**Protein unc-13 homolog A (Unc13a), Mus musculus [Q4KUS2]**

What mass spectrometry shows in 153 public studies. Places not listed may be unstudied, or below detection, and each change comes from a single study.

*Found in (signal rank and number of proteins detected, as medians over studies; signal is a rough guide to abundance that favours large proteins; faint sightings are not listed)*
• thalamus — #400 of 8800 (1 study)
• prefrontal cortex — #570 of 5600 (4 studies, 400 to 1300)
• medial prefrontal cortex — #540 of 2400 (1 study)
• hippocampus — #1000 of 4300 (38 studies, middle half 850 to 1500)
• cortex — #1000 of 4200 (1 study)
• cerebral cortex — #1200 of 5600 (12 studies, middle half 750 to 1900)
• cultured hippocampal neurons — #1100 of 4400 (1 study)
• brain — #1200 of 5500 (38 studies, middle half 680 to 1600)
• striatum — #1300 of 5400 (8 studies, middle half 980 to 1900)
• dentate gyrus — #1400 of 4700 (1 study)
• frontal cortex — #1600 of 5400 (2 studies, 1400 to 1800)
• Purkinje cells — #1200 of 2600 (1 study)
• cerebellum — #1600 of 4500 (10 studies, middle half 1400 to 2100)
• mixed forebrain culture — #1400 of 3300 (1 study)
• hippocampal neurons — #2100 of 7300 (2 studies, 1900 to 2300)
• corpus callosum — #1800 of 5100 (2 studies, 1100 to 2400)
• cortical neurons — #1900 of 5500 (6 studies, 320 to 3400)
• olfactory bulb — #2000 of 5200 (2 studies)
• nucleus accumbens — #1900 of 3600 (2 studies, 1300 to 2600)
• primary neurons — #3200 of 9200 (1 study)
• midbrain — #2500 of 5100 (1 study)
• hypothalamus — #2900 of 6700 (4 studies, 2200 to 3700)
• hippocampal CA pyramidal cell layer — #2300 of 3800 (1 study)
• spinal cord — #2700 of 5300 (2 studies, 1800 to 3600)
• cortical neurons (Mus musculus with West Nile virus) — #2600 of 4800 (1 study)
• ventral tegmental area — #2200 of 3200 (1 study)
• cortical GFP-negative cells — #2800 of 4700 (1 study)
• forebrain — #3500 of 7600 (1 study)
• retina — #3900 of 7500 (2 studies, 2800 to 5000)

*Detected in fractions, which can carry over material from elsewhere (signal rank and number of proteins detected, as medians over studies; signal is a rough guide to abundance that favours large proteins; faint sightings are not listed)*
• cerebral cortex, synaptoneurosomes — #220 of 8600 (1 study)
• brain, membranes — #380 of 3900 (3 studies, 300 to 830)
• brain, synaptic vesicles — #340 of 3100 (1 study)
• hippocampus, FACS-sorted mossy fiber synaptosomes — #300 of 2400 (1 study)
• brain, synaptoneurosomes — #460 of 4300 (1 study)
• cerebral cortex, synaptic membranes — #270 of 1100 (1 study)
• cerebral cortex, synaptosomes — #660 of 6400 (2 studies, 330 to 980)
• hippocampus, synaptosomes — #680 of 4900 (4 studies, 290 to 840)
• striatum synaptosomes, synaptosomes — #500 of 2500 (1 study)
• brain, synaptosomes — #440 of 1800 (1 study)
• striatum, synaptosomes — #1100 of 7800 (1 study)
• synaptosomes — #740 of 3000 (1 study)
• prefrontal cortex, synaptic membranes — #780 of 3100 (1 study)
• brain, mitochondria — #910 of 3100 (1 study)
• cortical neuron neurites, neurites — #1200 of 4500 (1 study)
• hippocampus, cytosol — #2000 of 7800 (1 study)
• cerebral cortex, cytosol — #2100 of 8200 (1 study)

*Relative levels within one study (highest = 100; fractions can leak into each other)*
• brain 100, kidney 25, liver 25
• brain 100, liver 27, kidney 20
• brain 100, stomach 21, lung 14
• hippocampus 100, frontal cortex 92, cerebellum 69, striatum 64, down to tectum 47

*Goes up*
• 4 weeks vs 1 week of age, in brain of C57BL/6J mice: 2.3-fold (n=9)

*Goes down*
• oxaliplatin (25 uM, 48 h) vs vehicle, in cultured dorsal root ganglion explants of adult wild-type mice: 1.5-fold (n=4)
• Mfn2 knockout vs control, at 8 weeks, in YFP-high sorted Purkinje neurons of mice: 2.1-fold (n=3)

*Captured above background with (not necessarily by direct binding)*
• astrocyte TurboID endfoot pull-down vs tdTomato control pull-down, both LPS-injected, in streptavidin pull-downs of biotinylated proteins from isolated cortical blood vessels of adult mice with astrocyte-specific AAV expression: 3.4-fold (n=3)
• anti-RBM5 rabbit antibody pull-down vs no-antibody control, wild type, in brain tissue of wild-type and R6/2 Huntington's disease model mice, co-immunoprecipitation: quantified only in WT RBM5 rabbit Ab (n=4)
• Nb381-DBF (GRID2-targeted) vs MBF-COOH photosensitizer, in biotin-labeled proteins enriched from mouse cerebellum after in vivo photo-proximity labeling with labeling reagent 2: 3.4-fold (n=2)

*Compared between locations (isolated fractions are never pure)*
• brain capillary fraction vs whole brain lysate, in Mus musculus: 2.3-fold lower (n=4)
• kidney vs brain, in Mus musculus: 4-fold lower (n=2)
• kidney vs brain, in Mus musculus: 5.1-fold lower (n=2)
• liver vs brain, in Mus musculus: 4.1-fold lower (n=2)
• liver vs brain, in Mus musculus: 3.7-fold lower (n=2)

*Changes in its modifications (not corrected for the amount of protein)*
• S1685 phosphorylation (Q4KUS2): pilocarpine-induced status epilepticus vs mock treatment, both 4 h after, diazepam given to both, in hippocampus of adult male C57BL/6N mice: 1.4-fold higher (n=4)
• S244 phosphorylation (Q4KUS2): TrkC D240A;D242A knock-in vs wild type, in cortex of 4-6 week-old mice: 1.7-fold lower (n=4)
• S249 phosphorylation (Q4KUS2): P301S (PS19) tauopathy model vs wild type, in brain (anterior left hemisphere) of mice: 1.8-fold lower (n=4)
• S255 phosphorylation (Q4KUS2): P301S (PS19) tauopathy model vs wild type, in brain (anterior left hemisphere) of mice: 1.7-fold higher (n=4)